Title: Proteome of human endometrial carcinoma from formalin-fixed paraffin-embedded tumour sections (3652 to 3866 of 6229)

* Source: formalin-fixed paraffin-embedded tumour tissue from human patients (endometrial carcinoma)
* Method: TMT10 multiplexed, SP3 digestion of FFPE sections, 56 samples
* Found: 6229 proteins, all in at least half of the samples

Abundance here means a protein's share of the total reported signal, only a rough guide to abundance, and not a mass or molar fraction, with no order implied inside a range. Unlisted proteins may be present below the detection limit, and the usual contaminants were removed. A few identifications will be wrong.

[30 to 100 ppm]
* AASDHPPT, L-aminoadipate-semialdehyde dehydrogenase-phosphopantetheinyl transferase
* ACOX3, Peroxisomal acyl-coenzyme A oxidase 3
* ACP2, Lysosomal acid phosphatase
* ACSM3, Acyl-coenzyme A synthetase ACSM3, mitochondrial
* ACSS1, Acetyl-coenzyme A synthetase 2-like, mitochondrial
* ADGRE5, Adhesion G protein-coupled receptor E5
* AGFG2, Arf-GAP domain and FG repeat-containing protein 2
* AHCYL2, Adenosylhomocysteinase 3
* AKAP8L, A-kinase anchor protein 8-like
* AKR1B10, Aldo-keto reductase family 1 member B10
* ALCAM, CD166 antigen
* ALG9, Alpha-1,2-mannosyltransferase ALG9
* ALMS1, Centrosome-associated protein ALMS1
* AP2S1, AP-2 complex subunit sigma
* AP3M1, AP-3 complex subunit mu-1
* APOO, MICOS complex subunit MIC26
* ARHGAP5, Rho GTPase-activating protein 5
* ARHGEF6, Rho guanine nucleotide exchange factor 6
* ARPC5L, Actin-related protein 2/3 complex subunit 5-like protein
* ATAD1, Outer mitochondrial transmembrane helix translocase
* AVL9, Late secretory pathway protein AVL9 homolog
* BAG1, BAG family molecular chaperone regulator 1
* BCL2L1, Bcl-2-like protein 1
* BCL9L, B-cell CLL/lymphoma 9-like protein
* BPI, Bactericidal permeability-increasing protein
* BRD3, Bromodomain-containing protein 3
* BRMS1, Breast cancer metastasis-suppressor 1
* C1QBP, Complement component 1 Q subcomponent-binding protein, mitochondrial
* C8G, Complement component C8 gamma chain
* C8orf33, UPF0488 protein C8orf33
* C8orf82, UPF0598 protein C8orf82
* CADM1, Cell adhesion molecule 1
* CASP3, Caspase-3
* CCDC127, Coiled-coil domain-containing protein 127
* CEMIP2, Cell surface hyaluronidase CEMIP2
* CEP290, Centrosomal protein of 290 kDa
* CFP, Properdin
* CHDH, Choline dehydrogenase, mitochondrial
* CIB1, Calcium and integrin-binding protein 1
* COIL, Coilin
* CSTF2T, Cleavage stimulation factor subunit 2 tau variant
* CTBS, Di-N-acetylchitobiase
* CYB5A, Cytochrome b5
* CYP27A1, Sterol 26-hydroxylase, mitochondrial
* DBR1, Lariat debranching enzyme
* DCAF1, DDB1- and CUL4-associated factor 1
* DCP1B, mRNA-decapping enzyme 1B
* DDX39A, ATP-dependent RNA helicase DDX39A
* DDX51, ATP-dependent RNA helicase DDX51
* DERL1, Derlin-1
* DLG5, Disks large homolog 5
* DMAP1, DNA methyltransferase 1-associated protein 1
* DNAJB14, DnaJ homolog subfamily B member 14
* DNAJB2, DnaJ homolog subfamily B member 2
* DNAJC19, Mitochondrial import inner membrane translocase subunit TIM14
* DOCK8, Dedicator of cytokinesis protein 8
* DPH2, 2-(3-amino-3-carboxypropyl)histidine synthase subunit 2
* E2F4, Transcription factor E2F4
* EEF1E1, Eukaryotic translation elongation factor 1 epsilon-1
* EIF4A2, Eukaryotic initiation factor 4A-II
* ELANE, Neutrophil elastase
* EMC2, ER membrane protein complex subunit 2
* EMC3, ER membrane protein complex subunit 3
* ERCC2, General transcription and DNA repair factor IIH helicase subunit XPD
* ERCC3, General transcription and DNA repair factor IIH helicase/translocase subunit XPB
* ESPL1, Separin
* FAM8A1, Protein FAM8A1
* FAU, Ubiquitin-like FUBI-ribosomal protein eS30 fusion protein
* FBXO22, F-box only protein 22
* FDFT1, Squalene synthase
* FGFR1OP2, FGFR1 oncogene partner 2
* FHIP2A, FHF complex subunit HOOK interacting protein 2A
* GAB1, GRB2-associated-binding protein 1
* GALNT4, Polypeptide N-acetylgalactosaminyltransferase 4
* GMIP, GEM-interacting protein
* GNA13, Guanine nucleotide-binding protein subunit alpha-13
* GNGT1, Guanine nucleotide-binding protein G(T) subunit gamma-T1
* GORAB, RAB6-interacting golgin
* GTF3C2, General transcription factor 3C polypeptide 2
* GUK1, Guanylate kinase
* HACD2, Very-long-chain (3R)-3-hydroxyacyl-CoA dehydratase 2
* HARS2, Histidine--tRNA ligase, mitochondrial
* HDAC7, Histone deacetylase 7
* HELZ, Probable helicase with zinc finger domain
* HSPB6, Heat shock protein beta-6
* HTATIP2, Protein HTATIP2
* HTRA2, Serine protease HTRA2, mitochondrial
* IFIT5, Interferon-induced protein with tetratricopeptide repeats 5
* IFT74, Intraflagellar transport protein 74 homolog
* IGHV3-7, Immunoglobulin heavy variable 3-7
* IGHV4-28, Immunoglobulin heavy variable 4-28
* IGHV4-39, Immunoglobulin heavy variable 4-39
* IMUP, Immortalization up-regulated protein
* IQSEC1, IQ motif and SEC7 domain-containing protein 1
* IRF6, Interferon regulatory factor 6
* ISOC2, Isochorismatase domain-containing protein 2
* JAM3, Junctional adhesion molecule C
* KDM3A, Lysine-specific demethylase 3A
* KIF1C, Kinesin-like protein KIF1C
* LLGL1, Lethal(2) giant larvae protein homolog 1
* LPCAT1, Lysophosphatidylcholine acyltransferase 1
* MAGT1, Dolichyl-diphosphooligosaccharide--protein glycosyltransferase subunit MAGT1
* MAN2B1, Lysosomal alpha-mannosidase
* MAP4K5, Mitogen-activated protein kinase kinase kinase kinase 5
* MCAT, Malonyl-CoA-acyl carrier protein transacylase, mitochondrial
* MDN1, Midasin
* MECR, Enoyl-[acyl-carrier-protein] reductase, mitochondrial
* MIB1, E3 ubiquitin-protein ligase MIB1
* MIDEAS, Mitotic deacetylase-associated SANT domain protein
* MINK1, Misshapen-like kinase 1
* MIX23, Protein MIX23
* MPHOSPH10, U3 small nucleolar ribonucleoprotein protein MPP10
* MRPL37, Large ribosomal subunit protein mL37
* MRPL58, Large ribosomal subunit protein mL62
* MRPS11, Small ribosomal subunit protein uS11m
* MRPS35, Small ribosomal subunit protein mS35
* MRPS7, Small ribosomal subunit protein uS7m
* MVB12A, Multivesicular body subunit 12A
* MYO5A, Unconventional myosin-Va
* NAA35, N-alpha-acetyltransferase 35, NatC auxiliary subunit
* NAGA, Alpha-N-acetylgalactosaminidase
* NCALD, Neurocalcin-delta
* NCAPH, Condensin complex subunit 2
* NDUFAF4, NADH dehydrogenase [ubiquinone] 1 alpha subcomplex assembly factor 4
* NENF, Neudesin
* NFATC2, Nuclear factor of activated T-cells, cytoplasmic 2
* NIT1, Deaminated glutathione amidase
* NOL11, Nucleolar protein 11
* NOL7, U3 small nucleolar RNA-associated protein NOL7
* NOL9, Polynucleotide 5'-hydroxyl-kinase NOL9
* NOTCH2, Neurogenic locus notch homolog protein 2
* NSRP1, Nuclear speckle splicing regulatory protein 1
* NUBP2, Cytosolic Fe-S cluster assembly factor NUBP2
* NUDT3, Diphosphoinositol polyphosphate phosphohydrolase 1
* OBSL1, Obscurin-like protein 1
* OVCA2, Esterase OVCA2
* PALS2, Protein PALS2
* PATJ, InaD-like protein
* PDE3A, cGMP-inhibited 3',5'-cyclic phosphodiesterase 3A
* PDXP, Chronophin
* PECR, Peroxisomal trans-2-enoyl-CoA reductase
* PEX1, Peroxisomal ATPase PEX1
* PEX11B, Peroxisomal membrane protein 11B
* PHACTR4, Phosphatase and actin regulator 4
* PHF23, PHD finger protein 23
* PHKA2, Phosphorylase b kinase regulatory subunit alpha, liver isoform
* PIGS, GPI-anchor transamidase component PIGS
* PIGT, GPI-anchor transamidase component PIGT
* PIK3R4, Phosphoinositide 3-kinase regulatory subunit 4
* PLCD1, 1-phosphatidylinositol 4,5-bisphosphate phosphodiesterase delta-1
* PLEKHG3, Pleckstrin homology domain-containing family G member 3
* PLIN2, Perilipin-2
* PLPP3, Phospholipid phosphatase 3
* POLR1B, DNA-directed RNA polymerase I subunit RPA2
* PPP2R5E, Serine/threonine-protein phosphatase 2A 56 kDa regulatory subunit epsilon isoform
* PPP3CB, Serine/threonine-protein phosphatase 2B catalytic subunit beta isoform
* PPP6R1, Serine/threonine-protein phosphatase 6 regulatory subunit 1
* PRNP, Major prion protein
* PSMB3, Proteasome subunit beta type-3
* PTN, Pleiotrophin
* PYGM, Glycogen phosphorylase, muscle form
* RAB31, Ras-related protein Rab-31
* RABL3, Rab-like protein 3
* RASIP1, Ras-interacting protein 1
* RAVER1, Ribonucleoprotein PTB-binding 1
* RBM33, RNA-binding protein 33
* REL, Proto-oncogene c-Rel
* RETSAT, All-trans-retinol 13,14-reductase
* RMDN1, Regulator of microtubule dynamics protein 1
* RNASE3, Eosinophil cationic protein
* RPAP1, RNA polymerase II-associated protein 1
* RPUSD2, Pseudouridylate synthase RPUSD2
* RRAGD, Ras-related GTP-binding protein D
* RREB1, Ras-responsive element-binding protein 1
* RSL24D1, Probable ribosome biogenesis protein RLP24
* RSRC2, Arginine/serine-rich coiled-coil protein 2
* SCLY, Selenocysteine lyase
* SCO2, Protein SCO2 homolog, mitochondrial
* SETDB1, Histone-lysine N-methyltransferase SETDB1
* SF3B4, Splicing factor 3B subunit 4
* SHARPIN, Sharpin
* SHPK, Sedoheptulokinase
* SIRT2, NAD-dependent protein deacetylase sirtuin-2
* SLC44A2, Choline transporter-like protein 2
* SMARCA1, SWI/SNF-related matrix-associated actin-dependent regulator of chromatin subfamily A member 1
* SMARCAL1, SWI/SNF-related matrix-associated actin-dependent regulator of chromatin subfamily A-like protein 1
* SNRNP27, U4/U6.U5 small nuclear ribonucleoprotein 27 kDa protein
* SOAT1, Sterol O-acyltransferase 1
* SPAG1, Sperm-associated antigen 1
* SPIN1, Spindlin-1
* SPINT2, Kunitz-type protease inhibitor 2
* STAM, Signal transducing adapter molecule 1
* TACC3, Transforming acidic coiled-coil-containing protein 3
* TBC1D10A, TBC1 domain family member 10A
* TBC1D24, TBC1 domain family member 24
* TEX264, Testis-expressed protein 264
* THUMPD3, tRNA (guanine(6)-N(2))-methyltransferase THUMP3
* TPX2, Targeting protein for Xklp2
* TRNAU1AP, tRNA selenocysteine 1-associated protein 1
* TSC2, Tuberin
* UBE2F, NEDD8-conjugating enzyme UBE2F
* UHRF2, E3 ubiquitin-protein ligase UHRF2
* USP39, Ubiquitin carboxyl-terminal hydrolase 39
* VAMP5, Vesicle-associated membrane protein 5
* VIL1, Villin-1
* VPS13A, Intermembrane lipid transfer protein VPS13A
* VPS28, Vacuolar protein sorting-associated protein 28 homolog
* VPS33A, Vacuolar protein sorting-associated protein 33A
* VRK1, Serine/threonine-protein kinase VRK1
* YTHDF1, YTH domain-containing family protein 1
* ZC3H7A, Zinc finger CCCH domain-containing protein 7A
* ZFP91, E3 ubiquitin-protein ligase ZFP91
* ZNF428, Zinc finger protein 428
* ZNF469, Zinc finger protein 469
* ZSWIM9, Uncharacterized protein ZSWIM9